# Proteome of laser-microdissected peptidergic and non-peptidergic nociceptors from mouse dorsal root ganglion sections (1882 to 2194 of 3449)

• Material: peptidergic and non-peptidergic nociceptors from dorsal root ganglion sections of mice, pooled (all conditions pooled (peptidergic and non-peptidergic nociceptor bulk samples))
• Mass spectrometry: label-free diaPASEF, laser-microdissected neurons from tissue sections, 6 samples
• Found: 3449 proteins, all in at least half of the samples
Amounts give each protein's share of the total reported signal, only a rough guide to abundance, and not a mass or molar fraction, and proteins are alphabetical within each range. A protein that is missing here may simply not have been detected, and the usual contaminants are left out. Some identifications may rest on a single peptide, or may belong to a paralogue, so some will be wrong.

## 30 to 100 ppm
• 2410002F23Rik
• Aarsd1
• Abcf3
• Abhd10
• Abi1
• Abraxas2
• Acad8
• Acads
• Acadsb
• Acin1
• Acp3
• Acsl4
• Acss2
• Actr10
• Adh5
• Adsl
• Agap3
• Agpat1
• Ahsa2
• Aimp2
• Aldh18a1
• Ampd3
• Anp32e
• Aox1
• Ap1g1
• Ap3m1
• Appl1
• Aprt
• Arhgap17
• Arhgap28
• Arhgef11
• Arl3
• Armc1
• Arpc1b
• Arrb1
• Asrgl1
• Atg4b
• Atg9a
• Atic
• Atl2
• Atox1
• Atp2c1
• Atp6v1g2
• Atp8a1
• Bax
• Borcs6
• Bpnt2
• C1qbp
• Cacna2d1
• Capn5
• Capza1
• Carhsp1
• Carmil1
• Cbfb
• Ccdc91
• Ccpg1
• Cd2ap
• Cdc5l
• Cep170
• Cfdp1
• Chd4
• Chmp2b
• Ciapin1
• Ckm
• Clpb
• Cntn1
• Cntnap1
• Cog4
• Cog6
• Col5a2
• Colgalt1
• Comt
• Comtd1
• Cope
• Cops2
• Coro2b
• Cox7a2
• Cox7b
• Crat
• Crkl
• Csnk2b
• Csrp1
• Ctnnal1
• Ctnnbl1
• Ctnnd1
• Cul3
• Cyp4x1
• Dclk2
• Dctn4
• Ddx46
• Ddx50
• Dhrs7
• Dhx57
• Diras1
• Dmtn
• Dmxl2
• Dnajc13
• Dnajc6
• Dnajc8
• Dpm3
• Dpt
• Dus3l
• Dym
• Ecsit
• Eepd1
• Ehd4
• Eif1
• Eif2a
• Eif3m
• Eif5b
• Entpd2
• Ergic2
• Exoc1
• Exoc3
• Extl2
• Fam8a1
• Fbln5
• Fmnl1
• Frmd4a
• Fsd1
• Fut8
• Gabarapl2
• Gar1
• Gca
• Gcdh
• Gde1
• Gna11
• Golga1
• Golph3
• Golt1b
• Gpaa1
• Gpt2
• Gpx1
• Grpel1
• Gstk1
• Gtf2i
• Gyg1
• H2ac21
• H2az1
• H2bc21
• Hexb
• Hibch
• Hip1r
• Hmg20a
• Hnrnpul1
• Htatip2
• Idi1
• Isl2
• Itfg1
• Itga6
• Itm2b
• Jam3
• Kiaa0319
• Kif3b
• Kpna1
• Kyat3
• Larp7
• Lman2l
• Lmf1
• Lsm6
• Lsm7
• Lypla2
• Magi1
• Maoa
• Mast1
• Mecr
• Metap1
• Mgll
• Mllt11
• Mmgt1
• Mmut
• Mrpl24
• Mrpl37
• Mrpl39
• Mrpl41
• Mrpl50
• Mrps27
• Mrps6
• Mterf2
• Mthfd1
• Mturn
• Mug1
• Mydgf
• Naa35
• Naa50
• Ndufaf2
• Ndufaf7
• Ndufb7
• Nedd4
• Ngly1
• Nherf2
• Nhp2
• Nol4l
• Nptx1
• Nptxr
• Nrbp2
• Ntrk1
• Nudcd3
• Nudt21
• Nup214
• Nup35
• Nup88
• Oplah
• Osbpl9
• Pam16
• Pdlim4
• Pdpr
• Pdzd8
• Pfkl
• Pgam5
• Pgap1
• Pigk
• Pik3r4
• Pin1
• Pirt
• Pitpnc1
• Pitrm1
• Pnpt1
• Ppp1r12a
• Ppp1r12c
• Ppp4c
• Ppp5c
• Ppp6r1
• Prkab2
• Prkar2b
• Prkg1
• Prpf3
• Prrc2a
• Psme3
• Psmf1
• Rab10
• Rab11fip5
• Rabgap1l
• Rabl3
• Rad23a
• Rad50
• Rae1
• Ralbp1
• Ralgapb
• Ranbp2
• Rbbp7
• Rbm10
• Rbm8a
• Rbmxl1
• Rdh14
• Rdx
• Reps2
• Ret
• Rims3
• Rnf126
• Rnmt
• Rock2
• Rragc
• Rras
• RtcA
• Rufy2
• Samhd1
• Sar1b
• Sbf1
• Scarb2
• Scg2
• Scyl1
• Sdr39u1
• Sel1l
• Serpinh1
• Sez6l2
• Sf3b2
• Sf3b5
• Sirt2
• Slc2a1
• Slc30a9
• Slmap
• Smad2
• Snrpb
• Snrpd1
• Snta1
• Srp54
• Srpk2
• Srprb
• Stard10
• Stard3nl
• Stim1
• Sts
• Sv2c
• Syn1
• Tac1
• Them4
• Timm10
• Timm8a1
• Tktl1
• Tmed2
• Tmpo
• Trappc4
• Trip12
• Trnt1
• Tspyl4
• Tsr2
• Ttc38
• Ttc9
• Twf1
• Ube2d3/Ube2d2/Ube2d2b
• Ube4a
• Ugt1a6
• Usp15
• Usp8
• Vasp
• Vat1l
• Wasl
• Wdr11
• Xpo1
• Ybx1
• Zfyve9
• Znf326